# TG 18:1_38:2

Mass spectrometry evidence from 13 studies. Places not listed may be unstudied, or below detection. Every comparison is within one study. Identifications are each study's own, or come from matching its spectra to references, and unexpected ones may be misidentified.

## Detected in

blood plasma (Homo sapiens); 3 studies
liver (Mus musculus); 2 studies
blood serum (Homo sapiens); 1 study
umbilical cord blood plasma (Homo sapiens); 1 study
MCF-7 cells (Homo sapiens); 1 study
T-47D cells (Homo sapiens); 1 study
A549 cells (Homo sapiens); 1 study
T3M4 cells (Homo sapiens); 1 study
bone marrow-derived macrophages (Mus musculus); 1 study
liver tumor (Mus musculus); 1 study
white adipose tissue (Myotis lucifugus); 1 study

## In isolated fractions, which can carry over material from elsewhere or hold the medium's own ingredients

SH-SY5Y cells, endolysosomes (Homo sapiens); 1 study

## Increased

acetylated LDL preload vs untreated, in bone marrow-derived macrophages from male C57BL/6J mice: 4.3-fold (n=4)
TLR2 ligand (48 h) vs untreated, in bone marrow-derived macrophages from male C57BL/6J mice: 1.7-fold (n=4)
TLR3 ligand (48 h) vs untreated, in bone marrow-derived macrophages from male C57BL/6J mice: 16-fold (n=4)
TLR4 ligand (48 h) vs untreated, in bone marrow-derived macrophages from male C57BL/6J mice: 24-fold (n=4); this study has 7 more such comparisons
TLR3 ligand (24 h) vs untreated, in bone marrow-derived macrophages differentiated in culture from C57BL/6J mice: 2.8-fold (n=4)
TLR4 ligand (24 h) vs untreated, in bone marrow-derived macrophages differentiated in culture from C57BL/6J mice: 2-fold (n=4)
TLR2 ligand (48 h) vs untreated, in bone marrow-derived macrophages differentiated in culture from C57BL/6J mice: 1.9-fold (n=4)
TLR3 ligand (48 h) vs untreated, in bone marrow-derived macrophages differentiated in culture from C57BL/6J mice: 9.3-fold (n=4); this study has 3 more such comparisons
TLR2 ligand (48 h) vs untreated, wild type, in bone marrow-derived macrophages from C57BL/6J mice: 3-fold (n=4)
TLR3 ligand (48 h) vs untreated, wild type, in bone marrow-derived macrophages from C57BL/6J mice: 7.4-fold (n=3)
TLR4 ligand (48 h) vs untreated, wild type, in bone marrow-derived macrophages from C57BL/6J mice: 7.9-fold (n=4)
TLR2 ligand (48 h) vs untreated, TRIF knockout, in bone marrow-derived macrophages from C57BL/6J mice: 2.5-fold (n=4)
TLR4 ligand (48 h) vs untreated, TRIF knockout, in bone marrow-derived macrophages from C57BL/6J mice: 6.7-fold (n=3)
TLR2 ligand (48 h) vs untreated, in bone marrow-derived macrophages from C57BL/6J mice: 2.6-fold (n=4)
TLR3 ligand (48 h) vs untreated, in bone marrow-derived macrophages from C57BL/6J mice: 21-fold (n=4)
TLR4 ligand (48 h) vs untreated, in bone marrow-derived macrophages from C57BL/6J mice: 8.4-fold (n=4)
TLR7 ligand (48 h) vs untreated, in bone marrow-derived macrophages from C57BL/6J mice: 7-fold (n=4)
TLR9 ligand (48 h) vs untreated, in bone marrow-derived macrophages from C57BL/6J mice: 4.2-fold (n=4)
interferon-gamma vs untreated, in bone marrow-derived macrophages from C57BL/6J mice, wild-type: 2-fold (n=4)
TLR3 ligand vs untreated, in bone marrow-derived macrophages from C57BL/6J mice, wild-type: 6.4-fold (n=4)
TLR4 ligand vs untreated, in bone marrow-derived macrophages from C57BL/6J mice, wild-type: 2.9-fold (n=4)
TLR4 ligand plus interferon-gamma vs untreated, in bone marrow-derived macrophages from C57BL/6J mice, wild-type: 4.1-fold (n=4); this study has 3 more such comparisons
high fat diet vs control diet, both PBS injected, in liver of adult male C57BL/6N mice: 8.9-fold (n=4)
chronic 10% CCl4 vs olive oil control, in liver of adult male mice: 3.9-fold (n=6)
palbociclib (200 nM, 7 days) vs DMSO, in human MCF-7 breast cancer cells: 1.7-fold (n=4)
giredestrant plus palbociclib (7 days) vs DMSO, in human MCF-7 breast cancer cells: 2-fold (n=4)

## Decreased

giredestrant (14 days) vs DMSO, in human MCF-7 breast cancer cells: 2.3-fold (n=4)
giredestrant (1 nM, 7 days) vs DMSO, in human T-47D breast cancer cells: 2.3-fold (n=4)
giredestrant plus palbociclib (7 days) vs DMSO, in human T-47D breast cancer cells: 5.3-fold (n=4)